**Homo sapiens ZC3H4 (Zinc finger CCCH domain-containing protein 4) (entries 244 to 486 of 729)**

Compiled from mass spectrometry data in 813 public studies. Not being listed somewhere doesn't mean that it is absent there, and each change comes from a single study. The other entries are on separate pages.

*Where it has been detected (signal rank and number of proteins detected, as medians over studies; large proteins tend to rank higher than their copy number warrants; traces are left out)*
* SK-N-SH cells (Homo sapiens with West Nile virus)	rank 1700 of 3200 (1 study)
* BLM cells	rank 2700 of 7700 (1 study)
* LS174T cells	rank 2100 of 4700 (2 studies)
* KG-1 cells	rank 2400 of 6000 (1 study)
* metastatic pancreatic ductal adenocarcinoma tumor	rank 2600 of 7000 (1 study)
* fibroblasts	rank 2700 of 7300 (3 studies, 1900 to 3000)
* skin fibroblasts	rank 2000 of 3900 (4 studies, 1800 to 3300)
* LNCaP AI cells	rank 2600 of 6700 (1 study)
* U-87 MG cells	rank 2700 of 7400 (3 studies, 2000 to 3500)
* cortical plate	rank 1600 of 2600 (1 study)
* RPMI-8226 cells	rank 2500 of 6200 (2 studies, 2100 to 2900)
* OCI cells	rank 1700 of 2900 (1 study)
* PSN1 cells	rank 3000 of 8900 (1 study)
* BT-20 cells	rank 2800 of 8100 (1 study)
* intestine	rank 1500 of 2200 (1 study)
* Huh7 cells (Homo sapiens with Severe acute respiratory syndrome coronavirus 2)	rank 2400 of 5900 (2 studies, 2000 to 2800)
* AML cells	rank 2400 of 5800 (4 studies, 1400 to 3600)
* frontal lobe	rank 1700 of 3000 (1 study)
* T cells	rank 2200 of 4800 (4 studies, 1900 to 2800)
* SNU-423 cells	rank 2600 of 6600 (1 study)
* A549-hACE2 cells	rank 2600 of 6700 (1 study)
* SUM159PT cells	rank 2500 of 6000 (4 studies, 1100 to 3400)
* iPSC-derived cardiomyocyte differentiation culture	rank 2100 of 4400 (1 study)
* BE(2)-C cells	rank 2400 of 5400 (2 studies, 2100 to 2700)
* pericytes	rank 2600 of 6500 (1 study)
* ML-2 cells	rank 2400 of 5800 (1 study)
* triple-negative breast cancer cells	rank 1500 of 2300 (1 study)
* KMS-34 cells	rank 2200 of 4700 (1 study)
* H1944 cells	rank 1700 of 2700 (1 study)
* trophectoderm-like cells	rank 3000 of 8600 (1 study)
* THP-1 macrophages	rank 2300 of 5200 (6 studies, 1500 to 3700)
* T47D cells	rank 2500 of 5900 (3 studies, 1600 to 3800)
* breast tumor	rank 2400 of 5700 (2 studies, 2000 to 2900)
* OMM2.3 cells	rank 1900 of 3300 (1 study)
* Calu-3 cells	rank 2800 of 7400 (2 studies, 2200 to 3500)
* iPS cells	rank 2000 of 3800 (4 studies, 1800 to 3400)
* A549 cells (Homo sapiens with Influenza A virus)	rank 2800 of 7100 (4 studies, 1900 to 3300)
* QBI-293 cells	rank 2700 of 7000 (1 study)
* THP-1 cells (Homo sapiens with Mycobacterium marinum)	rank 1800 of 3100 (1 study)
* MelJuSo cells	rank 2300 of 5000 (2 studies, 2000 to 2600)
* HCCLM3 cells	rank 2500 of 5800 (1 study)
* Caco-2 cells	rank 2600 of 6300 (2 studies, 2500 to 2700)
* RMG-1 cells	rank 1700 of 2500 (1 study)
* pluripotent stem cells	rank 2500 of 5600 (1 study)
* LPS141 cells	rank 2700 of 6600 (1 study)
* MDA-MB-231 cells	rank 2500 of 5600 (24 studies, middle half 2000 to 2800)
* A549-hACE2 cells (Homo sapiens with Severe acute respiratory syndrome coronavirus 2)	rank 2700 of 6700 (1 study)
* Huh7 xenograft tumor (Homo sapiens with Mus musculus)	rank 2200 of 4400 (1 study)
* A2780 cells	rank 2600 of 6100 (4 studies, 1400 to 4700)
* IGROV1 cells	rank 2400 of 5200 (1 study)
* SW1710 cells	rank 1700 of 2500 (1 study)
* neurons	rank 2500 of 5800 (1 study)
* HEK293A cells	rank 2200 of 4400 (1 study)
* lung	rank 3300 of 9800 (2 studies, 2000 to 4600)
* low-grade serous ovarian cancer cells	rank 1900 of 3400 (1 study)
* HCT116 cells	rank 2700 of 6700 (17 studies, middle half 2500 to 3100)
* breast	rank 2600 of 5900 (1 study)
* WaGa cells (Homo sapiens with Merkel cell polyomavirus)	rank 2200 of 4200 (1 study)
* Flp-In 293 cells	rank 2900 of 7700 (1 study)
* Huh7 cells	rank 2900 of 7500 (8 studies, middle half 2500 to 3200)
* glioma stem cells	rank 3100 of 8500 (2 studies, 2700 to 3500)
* WM239A cells	rank 2900 of 7200 (1 study)
* induced neurons	rank 3000 of 7600 (3 studies, 1400 to 4000)
* double-positive cells	rank 2600 of 5800 (1 study)
* synovial fibroblasts	rank 2200 of 4100 (2 studies, 1000 to 3300)
* HMC3 cells	rank 3100 of 8100 (2 studies, 2600 to 3500)
* KURAMOCHI cells	rank 2400 of 5100 (1 study)
* OVCAR-8 cells	rank 2700 of 6300 (2 studies, 1400 to 4100)
* cerebral organoids	rank 2700 of 6500 (6 studies, 1200 to 3200)
* medulloblastoma tumor	rank 3100 of 8300 (1 study)
* ovarian tumor	rank 2900 of 7300 (3 studies, 2300 to 4300)
* bone marrow plasma cells	rank 2400 of 4900 (2 studies, 2400 to 2500)
* Caco-2 cells (Homo sapiens with Severe acute respiratory syndrome coronavirus 2)	rank 2500 of 5100 (4 studies, 1800 to 3200)
* SQ20B cells	rank 2000 of 3200 (1 study)
* PLB-985 cells	rank 2700 of 5900 (1 study)
* lung adenocarcinoma cells	rank 2900 of 7100 (2 studies, 1300 to 4600)
* SCaBER cells	rank 2500 of 5400 (1 study)
* MM.1S cells	rank 2600 of 5600 (8 studies, middle half 2000 to 3100)
* esophagus	rank 2700 of 5800 (3 studies, 1500 to 2900)
* JSQ-3 cells	rank 2000 of 3300 (1 study)
* HD-MB03 cells	rank 2300 of 4300 (2 studies, 1900 to 2700)
* HFF-1 cells (Homo sapiens with Human betaherpesvirus 5)	rank 2500 of 5100 (1 study)
* HFFF2 cells	rank 2900 of 6700 (1 study)
* NIH:OVCAR-3 cells	rank 2500 of 4900 (1 study)
* glioblastoma cells	rank 3300 of 8700 (2 studies, 1800 to 4800)
* SW48 cells	rank 2100 of 3400 (1 study)
* LUHMES cells	rank 2500 of 4700 (2 studies, 2200 to 2700)
* BJ-5ta cells	rank 2900 of 6400 (1 study)
* N/TERT-1 keratinocytes	rank 3000 of 6900 (1 study)
* WPMY-1 cells	rank 2000 of 3100 (1 study)
* iPSC-derived macrophages	rank 3000 of 7200 (2 studies, 2800 to 3300)
* NCI-H1650 cells	rank 2100 of 3300 (1 study)
* imBMEP-A cells	rank 2100 of 3500 (1 study)
* LX-2 cells	rank 3100 of 7300 (2 studies, 2400 to 3800)
* U2OS cells	rank 2900 of 6600 (13 studies, middle half 2100 to 3500)
* Ishikawa cells	rank 3000 of 6800 (1 study)
* SK-MEL-147 cells	rank 3200 of 8000 (1 study)
* bronchial epithelial cells	rank 2700 of 5500 (1 study)
* SW480 cells	rank 3000 of 6900 (7 studies, 1600 to 4900)
* kidney organoids	rank 2300 of 3800 (2 studies, 2100 to 2500)
* HFFF-TERT fibroblasts (Homo sapiens with human cytomegalovirus)	rank 2800 of 5800 (1 study)
* PC-3 cells	rank 3200 of 7500 (5 studies, 1600 to 3800)
* neutrophils	rank 2200 of 3800 (2 studies, 1500 to 3000)
* KM12 cells	rank 2700 of 5500 (2 studies, 2500 to 3000)
* liver sinusoidal endothelial cells	rank 3000 of 6800 (1 study)
* Panc 10.05 cells	rank 2700 of 5500 (1 study)
* chronic lymphocytic leukemia cells	rank 2200 of 3400 (2 studies, 1900 to 2400)
* colon organoids	rank 2700 of 5400 (2 studies, 2000 to 3500)
* AsPC-1 cells	rank 2700 of 5300 (2 studies, 2700 to 2800)
* NCI-H2030 cells	rank 2800 of 5600 (2 studies, 2200 to 3400)
* colorectal cancer organoids	rank 3000 of 6300 (2 studies, 1900 to 4000)
* SCC61 cells	rank 2200 of 3300 (1 study)
* brainstem organoids	rank 2100 of 3000 (1 study)
* dermal microvascular endothelial cells	rank 3100 of 6700 (2 studies, 2300 to 3900)
* Merkel cell carcinoma xenograft tumor (Homo sapiens with Mus musculus)	rank 3900 of 11000 (1 study)
* EBC-1 cells	rank 2600 of 5000 (2 studies, 1900 to 3400)
* mobilized peripheral blood CD34+ cells	rank 3400 of 8300 (1 study)
* MNT-1 cells	rank 2900 of 5800 (2 studies, 1600 to 4100)
* EA.hy926 cells	rank 3300 of 7900 (2 studies, 3300 to 3400)
* HGEK-16 gingival keratinocytes	rank 2100 of 3100 (1 study)
* leukemic stem/progenitor cells	rank 3300 of 7800 (1 study)
* valve interstitial cells	rank 3300 of 7600 (1 study)
* T-REx-293 cells	rank 3200 of 7100 (2 studies, 2100 to 4300)
* choroid plexus organoids	rank 3000 of 6300 (1 study)
* prostate cancer cells	rank 3500 of 8400 (2 studies, 3400 to 3600)
* intermediate monocytes	rank 2400 of 4100 (1 study)
* iPSC-derived astrocytes	rank 3100 of 6800 (4 studies, 2600 to 4200)
* ChiPS4 cells	rank 2400 of 3900 (1 study)
* bronchial epithelial cells (Homo sapiens with Severe acute respiratory syndrome-related coronavirus)	rank 2800 of 5400 (1 study)
* T24 cells	rank 2900 of 5700 (3 studies, 1500 to 3700)
* monocyte-derived mature dendritic cells (Homo sapiens with Human alphaherpesvirus 1)	rank 2400 of 3900 (1 study)
* prostate tumor orthograft (Homo sapiens with Mus musculus)	rank 2100 of 3100 (1 study)
* HAP1 cells	rank 3300 of 7400 (6 studies, 1600 to 5600)
* cerebellum	rank 2400 of 3900 (1 study)
* cultured cancer cells	rank 3500 of 8300 (1 study)
* SCC-25 cells	rank 2200 of 3300 (1 study)
* UM-UC-3 cells	rank 2200 of 3100 (1 study)
* HGEK-16 gingival keratinocytes (Homo sapiens with Aggregatibacter aphrophilus)	rank 2200 of 3300 (1 study)
* bronchial epithelial cells (Homo sapiens with Severe acute respiratory syndrome coronavirus 2)	rank 2800 of 5400 (1 study)
* bone marrow mesenchymal stromal cells	rank 3000 of 5800 (1 study)
* endometrium	rank 2400 of 4000 (1 study)
* cortical organoids	rank 2700 of 4900 (3 studies, 1800 to 3300)
* MKL-1 cells (Homo sapiens with Merkel cell polyomavirus)	rank 2500 of 3900 (1 study)
* HGEK-16 gingival keratinocytes (Homo sapiens with Aggregatibacter aphrophilus with Aggregatibacter actinomycetemcomitans)	rank 2300 of 3300 (1 study)
* SiHa cells (Homo sapiens with Human papillomavirus type 16)	rank 2500 of 3900 (1 study)
* RPE1 cells	rank 2800 of 5100 (2 studies, 1700 to 3900)
* foreskin fibroblasts	rank 3400 of 7200 (1 study)
* Huh1 cells	rank 3000 of 5900 (2 studies, 2100 to 4000)
* hepatocytes	rank 2900 of 5200 (1 study)
* SK-MEL-239 cells	rank 2700 of 4700 (1 study)
* melanoma	rank 3400 of 7400 (2 studies, 3000 to 3800)
* monocyte-derived macrophages	rank 3100 of 6200 (2 studies, 2800 to 3500)
* cancer-associated fibroblasts	rank 3300 of 6700 (2 studies, 2700 to 3900)
* H441 cells	rank 3500 of 7600 (3 studies, 1400 to 4600)
* HepG2 cells	rank 3400 of 7200 (15 studies, middle half 2700 to 4000)
* SK-MEL-2 cells	rank 3200 of 6600 (1 study)
* Huh7 cells (Homo sapiens with SARS coronavirus)	rank 3200 of 6500 (1 study)
* MEG-01 cells	rank 3400 of 7300 (2 studies, 3400 to 3500)
* endothelial cells	rank 2600 of 4300 (1 study)
* CaOV3 cells	rank 2900 of 5000 (1 study)
* DKFZ-BT40 cells	rank 3000 of 5600 (1 study)
* dermal fibroblasts	rank 3100 of 5900 (5 studies, 1900 to 3700)
* BT40 cells	rank 2800 of 4600 (1 study)
* iPSC-derived astrocytes (Homo sapiens with JC polyomavirus)	rank 3500 of 7600 (1 study)
* neuroblastoma cells	rank 2500 of 3800 (1 study)
* heart left ventricle	rank 3300 of 6800 (2 studies, 2100 to 4600)
* pancreatic cancer cells	rank 3400 of 7000 (2 studies, 3000 to 3900)
* diffuse intrinsic pontine glioma cells	rank 2600 of 4100 (1 study)
* PANC-1 cells	rank 3500 of 7200 (4 studies, 2500 to 4200)
* MRC-5 cells	rank 2800 of 4700 (2 studies, 2100 to 3600)
* MCF10A cells	rank 3500 of 7200 (5 studies, 2500 to 4500)
* retinal pigment epithelium	rank 3500 of 7100 (1 study)
* urothelial tumoroids	rank 2600 of 3800 (1 study)
* LS1034 cells	rank 3700 of 7900 (1 study)
* bladder cancer cell lines	rank 2900 of 4900 (1 study)
* pancreas	rank 3300 of 6200 (1 study)
* skin tumor	rank 3400 of 6500 (1 study)
* NCI-H1975 cells	rank 3800 of 7900 (1 study)
* HEK293 Flp-In cells	rank 3900 of 8400 (1 study)
* CD8+ CAR-T cells	rank 3400 of 6400 (1 study)
* HUVEC	rank 3700 of 7500 (4 studies, 1700 to 4900)
* kidney tubular epithelial cells	rank 4000 of 9200 (1 study)
* RPTEC/TERT1 cells	rank 2700 of 4000 (1 study)
* granulosa cells	rank 3000 of 5200 (2 studies, 2700 to 3400)
* patient-derived glioblastoma cells	rank 2700 of 4100 (1 study)
* iPSC-derived dopaminergic neurons	rank 4000 of 8800 (1 study)
* prostate cancer organoids	rank 3600 of 7100 (1 study)
* MFM223 and MDA-MB-231 cells	rank 3500 of 6900 (1 study)
* OVCAR-3 cells	rank 4000 of 8700 (2 studies, 3600 to 4400)
* HFF-1 cells	rank 3600 of 7200 (2 studies, 2100 to 5200)
* colon	rank 3300 of 5800 (2 studies, 3200 to 3300)
* nasal epithelium ALI culture (Homo sapiens with Severe acute respiratory syndrome coronavirus 2)	rank 2800 of 4300 (1 study)
* DU145 cells	rank 3400 of 6200 (2 studies, 2900 to 3900)
* stem cell-derived islets	rank 3000 of 4700 (1 study)
* DLD-1 cells	rank 2900 of 4600 (5 studies, 1400 to 4600)
* endothelial colony forming cells	rank 4000 of 8300 (1 study)
* nasal epithelium ALI culture	rank 2900 of 4300 (1 study)
* LNCaP cells	rank 3500 of 6100 (6 studies, 980 to 4600)
* MUTZ-3 cells	rank 2900 of 4200 (1 study)
* LGG275 astrocytoma cells	rank 3200 of 5300 (1 study)
* BT-474 cells	rank 3400 of 5800 (4 studies, 1700 to 3600)
* aortic smooth muscle cells	rank 3200 of 5300 (1 study)
* U251 cells	rank 3600 of 6600 (2 studies, 3400 to 3800)
* testis	rank 3400 of 5700 (1 study)
* synovial membrane	rank 3800 of 7000 (1 study)
* ovarian clear cell carcinoma cells	rank 3600 of 6100 (1 study)
* induced hepatocytes	rank 3500 of 5900 (1 study)
* A673 cells	rank 3500 of 5900 (2 studies, 3200 to 3800)
* astrocytes (Homo sapiens with Severe acute respiratory syndrome coronavirus 2)	rank 3400 of 5600 (1 study)
* pancreatic islets	rank 3300 of 5200 (2 studies, 2100 to 4600)
* SK-N-BE(2)-C cells	rank 3200 of 4700 (1 study)
* giant cell tumor of bone cells	rank 3900 of 7000 (1 study)
* osteosarcoma cells	rank 3900 of 7100 (1 study)
* HPNE cells	rank 3300 of 4900 (1 study)
* colorectal tumor	rank 4200 of 8000 (2 studies, 3500 to 4900)
* astrocytes	rank 3500 of 5600 (1 study)
* hepatic stellate cells	rank 3800 of 6400 (1 study)
* colorectal adenoma	rank 3400 of 5200 (2 studies, 3300 to 3500)
* OVSAHO cells	rank 3300 of 5000 (1 study)
* AC16 cells	rank 3800 of 6500 (2 studies, 3600 to 4000)
* skin	rank 3300 of 4700 (1 study)
* brain endothelial cells	rank 4400 of 8500 (1 study)
* OV81.2 cells	rank 4100 of 7200 (1 study)
* Capan-2 cells	rank 3400 of 4900 (1 study)
* kidney endothelial cells	rank 4500 of 8500 (1 study)
* AGS cells	rank 3500 of 5300 (3 studies, 3100 to 4100)
* NCI-H660 cells	rank 4700 of 9500 (1 study)
* brain organoids (Homo sapiens with Oropouche virus)	rank 3500 of 5200 (1 study)
* HPAF-II cells	rank 3400 of 4900 (1 study)
* articular chondrocytes	rank 4100 of 7200 (1 study)
* JHOC-5 cells	rank 4000 of 6900 (2 studies, 2800 to 5200)
* MRC-5 cells (Homo sapiens with Simian adenovirus Y25 with Severe acute respiratory syndrome coronavirus 2)	rank 3700 of 5900 (1 study)
* OECM-1 cells	rank 4000 of 6700 (1 study)
* liver	rank 4200 of 7500 (2 studies, 3600 to 4800)
* astrocytes (Homo sapiens with Human immunodeficiency virus 1 with Severe acute respiratory syndrome coronavirus 2)	rank 3600 of 5600 (1 study)
* iPSC-derived cardiac cells	rank 4100 of 6800 (1 study)
* lung tumor	rank 3800 of 5900 (2 studies, 2900 to 4700)
* GAMG cells	rank 4100 of 7000 (2 studies, 4000 to 4300)
* cholangiocytes	rank 4300 of 7500 (1 study)
* enteroids	rank 3900 of 6300 (1 study)
* organotypic epidermis	rank 4100 of 6700 (1 study)
* right atrium	rank 3600 of 5200 (1 study)
* OV231 cells	rank 4200 of 7200 (1 study)